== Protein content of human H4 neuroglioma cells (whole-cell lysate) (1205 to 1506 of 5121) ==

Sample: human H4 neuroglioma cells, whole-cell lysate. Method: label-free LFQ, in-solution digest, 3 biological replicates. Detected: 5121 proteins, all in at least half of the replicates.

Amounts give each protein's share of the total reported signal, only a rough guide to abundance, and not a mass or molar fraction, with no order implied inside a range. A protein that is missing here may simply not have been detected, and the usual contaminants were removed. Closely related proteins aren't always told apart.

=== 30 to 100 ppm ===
- AAAS
- AARS2
- ABCC1
- ABCC4
- ABCD3
- ABR
- ACBD3
- ACO1
- ACOT2
- ACSL1
- ADD1
- ADGRE5
- ADPGK
- ADSS2
- AHCTF1
- AHNAK2
- AIP
- AK1
- AK4
- AKR1B10
- ALDH16A1
- ALDH1A3
- ALDH6A1
- ANP32E
- AP3M1
- AQR
- ARF5
- ARL8B
- ATP13A1
- ATP5PF
- ATXN10
- BAX
- BCAP31
- BCAS2
- BMS1
- BYSL
- BZW1
- CACNA2D1
- CBR3
- CD151
- CD59
- CENPF
- CHCHD2/CHCHD2P9
- CHCHD3
- CIAO2B
- CLPX
- CNN3
- CNP
- COX20
- COX6A1
- COX6C
- COX7A2
- CPSF6
- CSDE1
- CSNK2A2
- CSNK2B
- CTBP2
- CTNNBL1
- CTSA
- CUL1
- DAP3
- DDX18
- DDX19A/DDX19B
- DDX24
- DDX27
- DDX46
- DEK
- DENR
- DHX36
- DIAPH1
- DLST
- DNAJB1
- DNAJB11
- DNMT1
- DOCK7
- DPM1
- DPY30
- DSG2
- EBP
- EHD1
- EIF1AX
- EIF3J
- EIF4B
- EMD
- EMG1
- EPB41L2
- ERC1
- ERLIN1
- ETHE1
- EXOC4
- FAH
- FAM120A
- FAR1
- FERMT2
- FHL1
- FKBP15
- FLOT2
- GALK1
- GBF1
- GCLC
- GDI1
- GET3
- GOLGA2
- GOPC
- GORASP2
- GPS1
- GSDME
- GSK3B
- GYS1
- H6PD
- HACD3
- HEATR1
- HMBS
- HMGCS1
- HSDL2
- HTRA1
- IDH3G
- IGF2BP2
- ILK
- IMPA1
- IMPDH1
- IPO9
- ITGB5
- ITPR3
- JAM3
- KPNA3
- LAMTOR5
- LEMD2
- LSM2
- LSM3
- LSM4
- LYAR
- M6PR
- MAGED2
- MAP1S
- MAPK1
- MCCC2
- MIA3
- MICALL1
- MICOS13
- MOV10
- MPHOSPH10
- MPRIP
- MPST
- MRPL19
- MRPL2
- MRPL28
- MRPL39
- MRPL43
- MRPL44
- MRTO4
- MSH2
- MTDH
- MTHFD1L
- MTOR
- MTREX
- MX2
- MYO9B
- NAA10
- NAXE
- NCOR2
- NDUFAB1
- NDUFV2
- NFIC
- NIPSNAP1
- NLN
- NMD3
- NOC3L
- NOL6
- NRDC
- NUP50
- NXN
- OCIAD1
- OSBP
- P3H3
- PABPN1
- PACSIN2
- PBRM1
- PBXIP1
- PCM1
- PCMT1
- PDCD11
- PDE5A
- PDLIM4
- PDLIM5
- PDS5A
- PEA15
- PEPD
- PMPCA
- POLR1C
- POLR2A
- PPIF
- PPP1CC
- PPP1R12A
- PPP5C
- PRP4K
- PRPF6
- PRRC2A
- PSMB7
- PSPC1
- PTPA
- PTPN11
- PUM3
- PURB
- PWP2
- PXDN
- QSOX2
- RAB10
- RAB21
- RAI14
- RAP1GDS1
- RBBP6
- RECQL
- RFC5
- RHOG
- RIC8A
- RNPS1
- RPA1
- RPL34
- RPL35
- RPS27L
- RSU1
- S100A13
- SAR1B
- SARNP
- SBDS
- SCAMP3
- SEC11A
- SEC16A
- SEC61A1
- SEPHS1
- SERPINB6
- SH3GLB1
- SKIC3
- SKP1
- SLC25A11
- SLC25A22
- SLC7A1
- SMARCA4
- SMARCC2
- SMC1A
- SMC4
- SNRPA
- SNRPC
- SNRPG/SNRPGP15
- SNX2
- SNX5
- SPAG9
- SPATS2L
- SPR
- SRP54
- SRSF2
- SSR1
- STT3B
- TACO1
- TAP1
- TAPBP
- TBCB
- TBL3
- TBRG4
- TCERG1
- TCOF1
- TENM3
- TFG
- THOP1
- THY1
- TIAL1
- TIMM13
- TIPRL
- TJP1
- TM9SF4
- TMOD3
- TNKS1BP1
- TOMM22
- TPD52L2
- TPM2
- TRA2B
- TRMT10C
- TRMT112
- TUBG1/TUBG2
- TXNDC12
- U2SURP
- UBA5
- UBE2I
- UBE2M
- UBE2O
- UBTF
- UBXN1
- UFM1
- UHRF1
- UPP1
- UQCRB
- UQCRFS1/UQCRFS1P1
- USP39
- USP9X
- VPS29
- VPS45
- WBP11
- WDR26
- YARS2
- YIF1B
- ZFR